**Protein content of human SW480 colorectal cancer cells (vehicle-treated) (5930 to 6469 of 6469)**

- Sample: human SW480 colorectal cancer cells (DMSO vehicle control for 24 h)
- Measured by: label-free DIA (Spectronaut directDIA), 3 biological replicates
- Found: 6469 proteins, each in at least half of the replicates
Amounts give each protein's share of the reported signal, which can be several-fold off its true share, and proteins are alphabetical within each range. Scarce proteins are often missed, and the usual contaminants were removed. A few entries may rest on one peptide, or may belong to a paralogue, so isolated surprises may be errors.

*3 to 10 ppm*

| symbol | protein name |
| --- | --- |
| ABCC5 | ATP-binding cassette sub-family C member 5 |
| ABL1 | Tyrosine-protein kinase ABL1 |
| ABRAXAS1 | BRCA1-A complex subunit Abraxas 1 |
| ACAD10 | Acyl-CoA dehydrogenase family member 10 |
| ACADS | Short-chain specific acyl-CoA dehydrogenase, mitochondrial |
| ACAP1 | Arf-GAP with coiled-coil, ANK repeat and PH domain-containing protein 1 |
| ACSF3 | Malonate--CoA ligase ACSF3, mitochondrial |
| ACVR2A | Activin receptor type-2A |
| ADCY9 | Adenylate cyclase type 9 |
| AFTPH | Aftiphilin |
| AKTIP | AKT-interacting protein |
| ANKH | Mineralization regulator ANKH |
| AP4B1 | AP-4 complex subunit beta-1 |
| AP5S1 | AP-5 complex subunit sigma-1 |
| APBB1 | Amyloid beta precursor protein binding family B member 1 |
| APLF | Aprataxin and PNK-like factor |
| ARFGEF3 | Brefeldin A-inhibited guanine nucleotide-exchange protein 3 |
| ARHGEF10 | Rho guanine nucleotide exchange factor 10 |
| ARMC5 | Armadillo repeat-containing protein 5 |
| ARR3 | Arrestin-C |
| ARSB | Arylsulfatase B |
| ARVCF | Splicing regulator ARVCF |
| ASB1 | Ankyrin repeat and SOCS box protein 1 |
| ATAT1 | Alpha-tubulin N-acetyltransferase 1 |
| ATF2 | Cyclic AMP-dependent transcription factor ATF-2 |
| ATF7 | Cyclic AMP-dependent transcription factor ATF-7 |
| ATG13 | Autophagy-related protein 13 |
| ATG4A | Cysteine protease ATG4A |
| ATP7A | Copper-transporting ATPase 1 |
| ATRN | Attractin |
| AZI2 | 5-azacytidine-induced protein 2 |
| BAG4 | BAG family molecular chaperone regulator 4 |
| BANP | Protein BANP |
| BAZ2B | Bromodomain adjacent to zinc finger domain protein 2B |
| BIRC2 | Baculoviral IAP repeat-containing protein 2 |
| BLTP3B | Bridge-like lipid transfer protein family member 3B |
| BPGM | Bisphosphoglycerate mutase |
| C11orf52 | Uncharacterized protein C11orf52 |
| C18orf21 | UPF0711 protein C18orf21 |
| C1QTNF3 | Complement C1q tumor necrosis factor-related protein 3 |
| C2CD2 | C2 domain-containing protein 2 |
| CAMK1D | Calcium/calmodulin-dependent protein kinase type 1D |
| CASS4 | Cas scaffolding protein family member 4 |
| CCNY | Cyclin-Y |
| CDC20 | Cell division cycle protein 20 homolog |
| CDK12 | Cyclin-dependent kinase 12 |
| CDKN1B | Cyclin-dependent kinase inhibitor 1B |
| CDKN2B | Cyclin-dependent kinase 4 inhibitor B |
| CENPU | Centromere protein U |
| CENPW | Centromere protein W |
| CEP290 | Centrosomal protein of 290 kDa |
| CEP350 | Centrosome-associated protein 350 |
| CEP55 | Centrosomal protein of 55 kDa |
| CES2 | Cocaine esterase |
| CFAP410 | Cilia- and flagella-associated protein 410 |
| CHFR | E3 ubiquitin-protein ligase CHFR |
| CHKB | Choline/ethanolamine kinase |
| CKAP2L | Cytoskeleton-associated protein 2-like |
| CLASRP | CLK4-associating serine/arginine rich protein |
| CNKSR1 | Connector enhancer of kinase suppressor of ras 1 |
| COL9A3 | Collagen alpha-3(IX) chain |
| COMTD1 | Catechol O-methyltransferase domain-containing protein 1 |
| COX18 | Cytochrome c oxidase assembly protein COX18, mitochondrial |
| CRIM1 | Cysteine-rich motor neuron 1 protein |
| CRYBG2 | Beta/gamma crystallin domain-containing protein 2 |
| CSF2RA | Granulocyte-macrophage colony-stimulating factor receptor subunit alpha |
| CUL7 | Cullin-7 |
| DDX19B | ATP-dependent RNA helicase DDX19B |
| DGKZ | Diacylglycerol kinase zeta |
| DGLUCY | D-glutamate cyclase, mitochondrial |
| DIP2A | Disco-interacting protein 2 homolog A |
| DIS3L2 | DIS3-like exonuclease 2 |
| DMXL1 | DmX-like protein 1 |
| DMXL2 | DmX-like protein 2 |
| DNA2 | DNA replication ATP-dependent helicase/nuclease DNA2 |
| DOCK5 | Dedicator of cytokinesis protein 5 |
| DTL | Denticleless protein homolog |
| DUS2 | tRNA-dihydrouridine(20) synthase [NAD(P)+]-like |
| DUSP4 | Dual specificity protein phosphatase 4 |
| DVL1 | Segment polarity protein dishevelled homolog DVL-1 |
| DYM | Dymeclin |
| E2F3 | Transcription factor E2F3 |
| E2F6 | Transcription factor E2F6 |
| EIF2AK1 | Eukaryotic translation initiation factor 2-alpha kinase 1 |
| ENC1 | Ectoderm-neural cortex protein 1 |
| ENGASE | Cytosolic endo-beta-N-acetylglucosaminidase |
| ESRRA | Steroid hormone receptor ERR1 |
| ETFDH | Electron transfer flavoprotein-ubiquinone oxidoreductase, mitochondrial |
| EXPH5 | Exophilin-5 |
| FAM118A | Protein FAM118A |
| FAM234B | Protein FAM234B |
| FANCA | Fanconi anemia group A protein |
| FANCB | Fanconi anemia group B protein |
| FBXL6 | F-box/LRR-repeat protein 6 |
| FBXL8 | F-box/LRR-repeat protein 8 |
| FCHSD2 | F-BAR and double SH3 domains protein 2 |
| FGD6 | FYVE, RhoGEF and PH domain-containing protein 6 |
| FOCAD | Focadhesin |
| FOXJ2 | Forkhead box protein J2 |
| FOXM1 | Forkhead box protein M1 |
| FRYL | Protein furry homolog-like |
| GABRA3 | Gamma-aminobutyric acid receptor subunit alpha-3 |
| GAMT | Guanidinoacetate N-methyltransferase |
| GBE1 | 1,4-alpha-glucan-branching enzyme |
| GDAP2 | Ganglioside-induced differentiation-associated protein 2 |
| GEN1 | Flap endonuclease GEN homolog 1 |
| GGA3 | ADP-ribosylation factor-binding protein GGA3 |
| GLB1L2 | Beta-galactosidase-1-like protein 2 |
| GMNN | Geminin |
| GORASP1 | Golgi reassembly-stacking protein 1 |
| GRIP1 | Glutamate receptor-interacting protein 1 |
| GSTCD | Glutathione S-transferase C-terminal domain-containing protein |
| GTF2IRD1 | General transcription factor II-I repeat domain-containing protein 1 |
| GTF3A | Transcription factor IIIA |
| HDDC3 | Guanosine-3',5'-bis(diphosphate) 3'-pyrophosphohydrolase MESH1 |
| HECA | Headcase protein homolog |
| HECTD4 | Probable E3 ubiquitin-protein ligase HECTD4 |
| HERC4 | Probable E3 ubiquitin-protein ligase HERC4 |
| HIGD2A | HIG1 domain family member 2A, mitochondrial |
| HMGXB4 | HMG domain-containing protein 4 |
| HMOX1 | Heme oxygenase 1 |
| HPS5 | BLOC-2 complex member HPS5 |
| HROB | Homologous recombination OB-fold protein |
| IFIT5 | Interferon-induced protein with tetratricopeptide repeats 5 |
| IMPACT | Protein IMPACT |
| INPP1 | Inositol polyphosphate 1-phosphatase |
| INPP5A | Inositol polyphosphate-5-phosphatase A |
| INSR | Insulin receptor |
| IPMK | Inositol polyphosphate multikinase |
| ISLR | Immunoglobulin superfamily containing leucine-rich repeat protein |
| JADE3 | Protein Jade-3 |
| KATNAL1 | Katanin p60 ATPase-containing subunit A-like 1 |
| KCNJ8 | ATP-sensitive inward rectifier potassium channel 8 |
| KIRREL1 | Kin of IRRE-like protein 1 |
| KLC3 | Kinesin light chain 3 |
| KLHL5 | Kelch-like protein 5 |
| KMT2C | Histone-lysine N-methyltransferase 2C |
| LACC1 | Purine nucleoside phosphorylase LACC1 |
| LCMT2 | tRNA wybutosine-synthesizing protein 4 |
| LENG9 | Leukocyte receptor cluster member 9 |
| LMBRD2 | G-protein coupled receptor-associated protein LMBRD2 |
| LMF1 | Lipase maturation factor 1 |
| LOXL4 | Lysyl oxidase homolog 4 |
| LRIF1 | Ligand-dependent nuclear receptor-interacting factor 1 |
| LRMDA | Leucine-rich melanocyte differentiation-associated protein |
| LRRC41 | Leucine-rich repeat-containing protein 41 |
| LTBP1 | Latent-transforming growth factor beta-binding protein 1 |
| MAP3K4 | Mitogen-activated protein kinase kinase kinase 4 |
| MAPKAP1 | Target of rapamycin complex 2 subunit MAPKAP1 |
| MBD1 | Methyl-CpG-binding domain protein 1 |
| MBLAC2 | Acyl-coenzyme A thioesterase MBLAC2 |
| MBTD1 | MBT domain-containing protein 1 |
| MBTPS2 | Membrane-bound transcription factor site-2 protease |
| MED11 | Mediator of RNA polymerase II transcription subunit 11 |
| MED25 | Mediator of RNA polymerase II transcription subunit 25 |
| MELK | Maternal embryonic leucine zipper kinase |
| MEX3A | RNA-binding protein MEX3A |
| MGAT4B | Alpha-1,3-mannosyl-glycoprotein 4-beta-N-acetylglucosaminyltransferase B |
| MGRN1 | E3 ubiquitin-protein ligase MGRN1 |
| MICU1 | Calcium uptake protein 1, mitochondrial |
| MIDEAS | Mitotic deacetylase-associated SANT domain protein |
| MKNK1 | MAP kinase-interacting serine/threonine-protein kinase 1 |
| MMRN2 | Multimerin-2 |
| MOB3A | MOB kinase activator 3A |
| MON1A | Vacuolar fusion protein MON1 homolog A |
| MPLKIP | M-phase-specific PLK1-interacting protein |
| MPND | MPN domain-containing protein |
| MPV17 | Mitochondrial inner membrane protein Mpv17 |
| MRPL52 | Large ribosomal subunit protein mL52 |
| MRPS18C | Small ribosomal subunit protein bS18m |
| MRPS5 | Small ribosomal subunit protein uS5m |
| MSL3 | MSL complex subunit 3 |
| MSMO1 | Methylsterol monooxygenase 1 |
| MSX1 | Homeobox protein MSX-1 |
| MT-CO1 | Cytochrome c oxidase subunit 1 |
| MT-CO3 | Cytochrome c oxidase subunit 3 |
| MT2A/MT1G/MT1X | Metallothionein-2 |
| MTF2 | Metal-response element-binding transcription factor 2 |
| MTRF1L | Peptide chain release factor 1-like, mitochondrial |
| MTSS2 | Protein MTSS 2 |
| N4BP2 | NEDD4-binding protein 2 |
| NCAPD3 | Condensin-2 complex subunit D3 |
| NDOR1 | NADPH-dependent diflavin oxidoreductase 1 |
| NDUFAF6 | NADH dehydrogenase (ubiquinone) complex I, assembly factor 6 |
| NHS | Actin remodeling regulator NHS |
| NIPA1 | Magnesium transporter NIPA1 |
| NLRX1 | NLR family member X1 |
| NME4 | Nucleoside diphosphate kinase, mitochondrial |
| NOMO1 | BOS complex subunit NOMO1 |
| NOTCH3 | Neurogenic locus notch homolog protein 3 |
| NRBP2 | Nuclear receptor-binding protein 2 |
| NRDE2 | Nuclear exosome regulator NRDE2 |
| NTAQ1 | Protein N-terminal glutamine amidohydrolase |
| OBI1 | ORC ubiquitin ligase 1 |
| OFD1 | Centriole and centriolar satellite protein OFD1 |
| OS9 | Protein OS-9 |
| OTUD3 | OTU domain-containing protein 3 |
| OTULINL | Inactive ubiquitin thioesterase OTULINL |
| PARP2 | Poly [ADP-ribose] polymerase 2 |
| PARVB | Beta-parvin |
| PASK | PAS domain-containing serine/threonine-protein kinase |
| PCLAF | PCNA-associated factor |
| PCNX3 | Pecanex-like protein 3 |
| PDE8A | High affinity cAMP-specific and IBMX-insensitive 3',5'-cyclic phosphodiesterase 8A |
| PDGFRB | Platelet-derived growth factor receptor beta |
| PDSS2 | All trans-polyprenyl-diphosphate synthase PDSS2 |
| PDZD8 | PDZ domain-containing protein 8 |
| PEX13 | Peroxisomal membrane protein PEX13 |
| PHACTR2 | Phosphatase and actin regulator |
| PHF12 | PHD finger protein 12 |
| PHF14 | PHD finger protein 14 |
| PHF21A | PHD finger protein 21A |
| PHLPP1 | PH domain leucine-rich repeat-containing protein phosphatase 1 |
| PI4K2B | Phosphatidylinositol 4-kinase type 2-beta |
| PI4KB | Phosphatidylinositol 4-kinase beta |
| PIAS2 | E3 SUMO-protein ligase PIAS2 |
| PIGO | GPI ethanolamine phosphate transferase 3, catalytic subunit |
| PIK3CA | Phosphatidylinositol 4,5-bisphosphate 3-kinase catalytic subunit alpha isoform |
| PIK3R2 | Phosphatidylinositol 3-kinase regulatory subunit beta |
| PIK3R4 | Phosphoinositide 3-kinase regulatory subunit 4 |
| PIMREG | Protein PIMREG |
| PISD | Phosphatidylserine decarboxylase proenzyme, mitochondrial |
| PKN3 | Serine/threonine-protein kinase N3 |
| PLEKHA8P1/PLEKHA8 | Putative protein PLEKHA9 |
| PLEKHG2 | Pleckstrin homology domain-containing family G member 2 |
| PLSCR3 | Phospholipid scramblase 3 |
| PLXNA3 | Plexin-A3 |
| PNISR | Arginine/serine-rich protein PNISR |
| PNMA2 | Paraneoplastic antigen Ma2 |
| POLR2M | DNA-directed RNA polymerase II subunit GRINL1A |
| POLR3H | DNA-directed RNA polymerase III subunit RPC8 |
| POMGNT1 | Protein O-linked-mannose beta-1,2-N-acetylglucosaminyltransferase 1 |
| PPP2CB | Serine/threonine-protein phosphatase 2A catalytic subunit beta isoform |
| PRKAB2 | 5'-AMP-activated protein kinase subunit beta-2 |
| PRKD1 | Serine/threonine-protein kinase D1 |
| PROSER1 | Proline and serine-rich protein 1 |
| PTPN18 | Tyrosine-protein phosphatase non-receptor type 18 |
| R3HDM4 | R3H domain-containing protein 4 |
| RAD1 | Cell cycle checkpoint protein RAD1 |
| RAD9A | Cell cycle checkpoint control protein RAD9A |
| RAI1 | Retinoic acid-induced protein 1 |
| RALGPS2 | Ras-specific guanine nucleotide-releasing factor RalGPS2 |
| RBM23 | Probable RNA-binding protein 23 |
| RFX2 | DNA-binding protein RFX2 |
| RFX5 | DNA-binding protein RFX5 |
| RFXAP | Regulatory factor X-associated protein |
| RGL1 | Ral guanine nucleotide dissociation stimulator-like 1 |
| RGPD1 | RANBP2-like and GRIP domain-containing protein 1 |
| RICTOR | Rapamycin-insensitive companion of mTOR |
| RNF121 | E3 ubiquitin ligase RNF121 |
| RNF170 | E3 ubiquitin-protein ligase RNF170 |
| RNF31 | E3 ubiquitin-protein ligase RNF31 |
| RNF34 | E3 ubiquitin-protein ligase RNF34 |
| RPL22L1 | Ribosomal protein eL22-like |
| RRN3 | RNA polymerase I-specific transcription initiation factor RRN3 |
| RSAD1 | Radical S-adenosyl methionine domain-containing protein 1, mitochondrial |
| RSPRY1 | RING finger and SPRY domain-containing protein 1 |
| S100A12 | Protein S100-A12 |
| SAAL1 | Protein SAAL1 |
| SCML2 | Sex comb on midleg-like protein 2 |
| SDHAF2 | Succinate dehydrogenase assembly factor 2, mitochondrial |
| SEMA4D | Semaphorin-4D |
| SENP5 | Sentrin-specific protease 5 |
| SETD1A | Histone-lysine N-methyltransferase SETD1A |
| SETMAR | Histone-lysine N-methyltransferase SETMAR |
| SEZ6L2 | Seizure 6-like protein 2 |
| SIAE | Sialate O-acetylesterase |
| SLC35A1 | CMP-sialic acid transporter |
| SLC39A7 | Zinc transporter SLC39A7 |
| SLC41A3 | Solute carrier family 41 member 3 |
| SLC44A2 | Choline transporter-like protein 2 |
| SMG1 | Serine/threonine-protein kinase SMG1 |
| SMPD1 | Sphingomyelin phosphodiesterase |
| SNAP47 | Synaptosomal-associated protein 47 |
| SNAPC1 | snRNA-activating protein complex subunit 1 |
| SNX33 | Sorting nexin-33 |
| SP2 | Transcription factor Sp2 |
| SPHK2 | Sphingosine kinase 2 |
| SPPL2A | Signal peptide peptidase-like 2A |
| SREK1IP1 | Protein SREK1IP1 |
| SRR | Serine racemase |
| SRSF8 | Serine/arginine-rich splicing factor 8 |
| STXBP4 | Syntaxin-binding protein 4 |
| SUCO | SUN domain-containing ossification factor |
| TADA2B | Transcriptional adapter 2-beta |
| TAF8 | Transcription initiation factor TFIID subunit 8 |
| TCF12 | Transcription factor 12 |
| TIMP2 | Metalloproteinase inhibitor 2 |
| TINF2 | TERF1-interacting nuclear factor 2 |
| TMC6 | Transmembrane channel-like protein 6 |
| TMEM120A | Transmembrane protein 120A |
| TMEM132A | Transmembrane protein 132A |
| TMEM161A | Transmembrane protein 161A |
| TMEM179B | Transmembrane protein 179B |
| TMEM259 | Membralin |
| TMEM260 | Protein O-mannosyl-transferase TMEM260 |
| TMPPE | Transmembrane protein with metallophosphoesterase domain |
| TOMM7 | Mitochondrial import receptor subunit TOM7 homolog |
| TRAF3IP1 | TRAF3-interacting protein 1 |
| TRAPPC8 | Trafficking protein particle complex subunit 8 |
| TRPM7 | Transient receptor potential cation channel subfamily M member 7 |
| TRPV4 | Transient receptor potential cation channel subfamily V member 4 |
| TSC1 | Hamartin |
| TSC22D2 | TSC22 domain family protein 2 |
| TSPAN31 | Tetraspanin-31 |
| TTC6 | Tetratricopeptide repeat protein 6 |
| TTF1 | Transcription termination factor 1 |
| TUBGCP5 | Gamma-tubulin complex component 5 |
| TUT4 | Terminal uridylyltransferase 4 |
| TWSG1 | Twisted gastrulation protein homolog 1 |
| TYSND1 | Peroxisomal leader peptide-processing protease |
| TYW3 | tRNA wybutosine-synthesizing protein 3 homolog |
| UBL3 | Ubiquitin-like protein 3 |
| USP1 | Ubiquitin carboxyl-terminal hydrolase 1 |
| USP12 | Ubiquitin carboxyl-terminal hydrolase 12 |
| USP6NL | USP6 N-terminal-like protein |
| UTP23 | rRNA-processing protein UTP23 homolog |
| VAMP4 | Vesicle-associated membrane protein 4 |
| VEZF1 | Vascular endothelial zinc finger 1 |
| VPS37B | Vacuolar protein sorting-associated protein 37B |
| VPS41 | Vacuolar protein sorting-associated protein 41 homolog |
| WASHC2A | WASH complex subunit 2A |
| WDR37 | WD repeat-containing protein 37 |
| WDR47 | WD repeat-containing protein 47 |
| WDR59 | GATOR2 complex protein WDR59 |
| WDR89 | WD repeat-containing protein 89 |
| WNT6 | Protein Wnt-6 |
| WWC1 | Protein KIBRA |
| WWOX | WW domain-containing oxidoreductase |
| YEATS2 | YEATS domain-containing protein 2 |
| ZBTB10 | Zinc finger and BTB domain-containing protein 10 |
| ZCCHC3 | Zinc finger CCHC domain-containing protein 3 |
| ZCRB1 | Zinc finger CCHC-type and RNA-binding motif-containing protein 1 |
| ZDHHC4 | Palmitoyltransferase ZDHHC4 |
| ZER1 | Protein zer-1 homolog |
| ZFHX3 | Zinc finger homeobox protein 3 |
| ZFP64 | Zinc finger protein 64 |
| ZMIZ2 | Zinc finger MIZ domain-containing protein 2 |
| ZMYM1 | Zinc finger MYM-type protein 1 |
| ZNF195 | Zinc finger protein 195 |
| ZNF407 | Zinc finger protein 407 |
| ZNF546 | Zinc finger protein 546 |
| ZNF592 | Zinc finger protein 592 |
| ZNF629 | Zinc finger protein 629 |
| ZNF654 | Zinc finger protein 654 |
| ZNF768 | Zinc finger protein 768 |
| ZNF770 | Zinc finger protein 770 |
| ZNF800 | Zinc finger protein 800 |
| ZNF865 | Zinc finger protein 865 |
| ZSWIM9 | Uncharacterized protein ZSWIM9 |
| ZWILCH | Protein zwilch homolog |
| ZZZ3 | ZZ-type zinc finger-containing protein 3 |

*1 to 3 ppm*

| symbol | protein name |
| --- | --- |
| ABCC10 | ATP-binding cassette sub-family C member 10 |
| ACKR3 | Atypical chemokine receptor 3 |
| ACP3 | Prostatic acid phosphatase |
| ADAM22 | Disintegrin and metalloproteinase domain-containing protein 22 |
| AFF3 | AF4/FMR2 family member 3 |
| ALAS1 | 5-aminolevulinate synthase, non-specific, mitochondrial |
| AMN1 | Protein AMN1 homolog |
| AMY2A/AMY2B | Pancreatic alpha-amylase |
| ARHGEF39 | Rho guanine nucleotide exchange factor 39 |
| ARL6 | ADP-ribosylation factor-like protein 6 |
| ASB4 | Ankyrin repeat and SOCS box protein 4 |
| BBS7 | BBSome complex member BBS7 |
| BTG3 | Protein BTG3 |
| C1RL | Complement C1r subcomponent-like protein |
| C2orf68 | UPF0561 protein C2orf68 |
| CA13 | Carbonic anhydrase 13 |
| CARD10 | Caspase recruitment domain-containing protein 10 |
| CCDC138 | Coiled-coil domain-containing protein 138 |
| CENPT | Centromere protein T |
| CEP72 | Centrosomal protein of 72 kDa |
| CERS1 | Ceramide synthase 1 |
| CHTF8 | Chromosome transmission fidelity protein 8 homolog |
| CLCN6 | H(+)/Cl(-) exchange transporter 6 |
| CRB2 | Protein crumbs homolog 2 |
| CTCF | Transcriptional repressor CTCF |
| CTIF | CBP80/20-dependent translation initiation factor |
| CYGB | Cytoglobin |
| DCAF10 | DDB1- and CUL4-associated factor 10 |
| DDHD2 | Triacylglycerol hydrolase DDHD2 |
| DGKQ | Diacylglycerol kinase theta |
| DHX32 | Putative pre-mRNA-splicing factor ATP-dependent RNA helicase DHX32 |
| DNAJC16 | DnaJ homolog subfamily C member 16 |
| DPAGT1 | UDP-N-acetylglucosamine--dolichyl-phosphate N-acetylglucosaminephosphotransferase |
| ELL2 | RNA polymerase II elongation factor ELL2 |
| EXO1 | Exonuclease 1 |
| FBRS | Probable fibrosin-1 |
| FHIP2B | FHF complex subunit HOOK-interacting protein 2B |
| FLT1 | Vascular endothelial growth factor receptor 1 |
| FUNDC1 | FUN14 domain-containing protein 1 |
| GAP43 | Neuromodulin |
| GGT5 | Glutathione hydrolase 5 proenzyme |
| GREM1 | Gremlin-1 |
| HDAC8 | Histone deacetylase 8 |
| HMGXB3 | HMG domain-containing protein 3 |
| HOMER3 | Homer protein homolog 3 |
| IFIT3 | Interferon-induced protein with tetratricopeptide repeats 3 |
| INTS15 | Integrator complex subunit 15 |
| ITPRIP | Inositol 1,4,5-trisphosphate receptor-interacting protein |
| KCTD15 | BTB/POZ domain-containing protein KCTD15 |
| KDELR2 | ER lumen protein-retaining receptor 2 |
| KDM5B | Lysine-specific demethylase 5B |
| L3HYPDH | Trans-3-hydroxy-L-proline dehydratase |
| LCOR | Ligand-dependent corepressor |
| LCORL | Ligand-dependent nuclear receptor corepressor-like protein |
| LEPROT | Leptin receptor gene-related protein |
| LIMS2 | LIM and senescent cell antigen-like-containing domain protein 2 |
| LRRC58 | Leucine-rich repeat-containing protein 58 |
| LRRC75A | Leucine-rich repeat-containing protein 75A |
| MAGI3 | Membrane-associated guanylate kinase, WW and PDZ domain-containing protein 3 |
| MALSU1 | Mitochondrial assembly of ribosomal large subunit protein 1 |
| MAN2C1 | Alpha-mannosidase 2C1 |
| MAST2 | Microtubule-associated serine/threonine-protein kinase 2 |
| MCF2L | Guanine nucleotide exchange factor DBS |
| MED31 | Mediator of RNA polymerase II transcription subunit 31 |
| METTL8 | Methyltransferase-like protein |
| MIEF2 | Mitochondrial dynamics protein MID49 |
| MPC1 | Mitochondrial pyruvate carrier 1 |
| MYO19 | Unconventional myosin-XIX |
| NAAA | N-acylethanolamine-hydrolyzing acid amidase |
| NDFIP2 | NEDD4 family-interacting protein 2 |
| NTN1 | Netrin-1 |
| PALM3 | Paralemmin-3 |
| PANK3 | Pantothenate kinase 3 |
| PIGG | GPI ethanolamine phosphate transferase 2, catalytic subunit |
| PIKFYVE | 1-phosphatidylinositol 3-phosphate 5-kinase |
| PLEKHG3 | Pleckstrin homology domain-containing family G member 3 |
| PPP1R3C | Protein phosphatase 1 regulatory subunit 3C |
| PRKCE | Protein kinase C epsilon type |
| PRR36 | Proline-rich protein 36 |
| PTP4A1 | Protein tyrosine phosphatase type IVA 1 |
| PTPRN2 | Receptor-type tyrosine-protein phosphatase N2 |
| RAB3IP | Rab-3A-interacting protein |
| RAD17 | Cell cycle checkpoint protein RAD17 |
| RAP1GAP2 | Rap1 GTPase-activating protein 2 |
| RAP2A | Ras-related protein Rap-2a |
| RIC1 | Guanine nucleotide exchange factor subunit RIC1 |
| RLF | Zinc finger protein Rlf |
| RMDN2 | Regulator of microtubule dynamics protein 2 |
| RNASEL | 2-5A-dependent ribonuclease |
| RNF168 | E3 ubiquitin-protein ligase RNF168 |
| RNFT1 | E3 ubiquitin-protein ligase RNFT1 |
| RPS6KA5 | Ribosomal protein S6 kinase alpha-5 |
| SEMA3A | Semaphorin-3A |
| SIK2 | Serine/threonine-protein kinase SIK2 |
| SLC11A2 | Natural resistance-associated macrophage protein 2 |
| SLC12A6 | Solute carrier family 12 member 6 |
| SLC1A2 | Excitatory amino acid transporter 2 |
| SLC26A2 | Sulfate transporter |
| SLC35B1 | Solute carrier family 35 member B1 |
| SNPH | Syntaphilin |
| SNX21 | Sorting nexin-21 |
| SNX25 | Sorting nexin-25 |
| SNX29 | Sorting nexin-29 |
| SOS2 | Son of sevenless homolog 2 |
| SP5 | Transcription factor Sp5 |
| SSBP3 | Single-stranded DNA-binding protein 3 |
| ST7 | Suppressor of tumorigenicity 7 protein |
| SZT2 | KICSTOR complex protein SZT2 |
| TAF11 | Transcription initiation factor TFIID subunit 11 |
| TBCK | TBC domain-containing protein kinase-like protein |
| TDP1 | Tyrosyl-DNA phosphodiesterase 1 |
| TEPSIN | AP-4 complex accessory subunit Tepsin |
| TERF1 | Telomeric repeat-binding factor 1 |
| THEMIS2 | Protein THEMIS2 |
| TMCO6 | Transmembrane and coiled-coil domain-containing protein 6 |
| TMEM127 | Transmembrane protein 127 |
| TMEM14C | Transmembrane protein 14C |
| TMEM98 | Transmembrane protein 98 |
| TNFAIP1 | BTB/POZ domain-containing adapter for CUL3-mediated RhoA degradation protein 2 |
| TPGS1 | Tubulin polyglutamylase complex subunit 1 |
| TPM2 | Tropomyosin beta chain |
| TSPO | Translocator protein |
| UBE2D1/UBE2D4 | Ubiquitin-conjugating enzyme E2 D1 |
| USP27X | Ubiquitin carboxyl-terminal hydrolase 27 |
| USP33 | Ubiquitin carboxyl-terminal hydrolase 33 |
| VPS13B | Intermembrane lipid transfer protein VPS13B |
| WDR83 | WD repeat domain-containing protein 83 |
| ZBTB17 | Zinc finger and BTB domain-containing protein 17 |
| ZC3H12A | Endoribonuclease ZC3H12A |
| ZFP62 | Zinc finger protein 62 homolog |
| ZNF143 | Zinc finger protein 143 |
| ZNF155 | Zinc finger protein 155 |
| ZNF264/ZNF460/ZNF805 | Zinc finger protein 264 |
| ZNF331 | Zinc finger protein 331 |
| ZNF813 | Zinc finger protein 813 |

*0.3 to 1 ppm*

| gene | protein |
| --- | --- |
| A0A494C0F3 | EXPERA domain-containing protein |
| ARSA | Arylsulfatase A |
| ATG4C | Cysteine protease ATG4C |
| BDP1 | Transcription factor TFIIIB component B'' homolog |
| CAVIN2 | Caveolae-associated protein 2 |
| CCDC28A | Coiled-coil domain-containing protein 28A |
| CLK4 | Dual specificity protein kinase CLK4 |
| DGKA | Diacylglycerol kinase alpha |
| DISP1 | Protein dispatched homolog 1 |
| DSC2 | Desmocollin-2 |
| GGT3P/GGTLC3/GGT1/… | Putative glutathione hydrolase 3 proenzyme |
| GNAS | Guanine nucleotide-binding protein G(s) subunit alpha isoforms short |
| ISG20L2 | Interferon-stimulated 20 kDa exonuclease-like 2 |
| KAT2B | Histone acetyltransferase KAT2B |
| LIX1L | LIX1-like protein |
| LRP4 | Low-density lipoprotein receptor-related protein 4 |
| LRP5 | Low-density lipoprotein receptor-related protein 5 |
| LRP6 | Low-density lipoprotein receptor-related protein 6 |
| MAST3 | Microtubule-associated serine/threonine-protein kinase 3 |
| NPRL2 | GATOR1 complex protein NPRL2 |
| NPRL3 | GATOR1 complex protein NPRL3 |
| PIGQ | Phosphatidylinositol N-acetylglucosaminyltransferase subunit Q |
| PIK3CD | Phosphatidylinositol 4,5-bisphosphate 3-kinase catalytic subunit delta isoform |
| PLA2G4B/JMJD7 | Cytosolic phospholipase A2 beta |
| PODXL2 | Podocalyxin-like protein 2 |
| PUS10 | tRNA pseudouridine synthase Pus10 |
| REST | RE1-silencing transcription factor |
| SAMD8 | Sphingomyelin synthase-related protein 1 |
| SDR39U1 | Epimerase family protein SDR39U1 |
| SIPA1L2 | Signal-induced proliferation-associated 1-like protein 2 |
| SLC2A4 | Solute carrier family 2, facilitated glucose transporter member 4 |
| SLC39A9 | Zinc transporter ZIP9 |
| STAT5A | Signal transducer and activator of transcription 5A |
| SYDE1 | Rho GTPase-activating protein SYDE1 |
| TEP1 | Telomerase protein component 1 |
| TFDP2 | Transcription factor Dp-2 |
| TNFAIP8 | Tumor necrosis factor alpha-induced protein 8 |
| TRAPPC2/TRAPPC2B | Trafficking protein particle complex subunit 2 |
| UPP2 | Uridine phosphorylase 2 |
| ZFY/ZFX | Zinc finger Y-chromosomal protein |
| ZNF131 | Zinc finger protein 131 |
| ZSCAN12 | Zinc finger and SCAN domain-containing protein 12 |
| ZSCAN5C | Zinc finger and SCAN domain-containing protein 5C |

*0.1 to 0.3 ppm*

| gene | protein name |
| --- | --- |
| ARHGEF3 | Rho guanine nucleotide exchange factor 3 |
| CLTCL1 | Clathrin heavy chain 2 |
| CRELD1 | Protein disulfide isomerase CRELD1 |
| DXO | Decapping and exoribonuclease protein |
| EDARADD | Ectodysplasin-A receptor-associated adapter protein |
| IFNA7 | Interferon alpha-7 |
| KDM6B | Lysine-specific demethylase 6B |
| POLI | DNA polymerase iota |
| SARM1 | NAD(+) hydrolase SARM1 |
| USP46 | Ubiquitin carboxyl-terminal hydrolase 46 |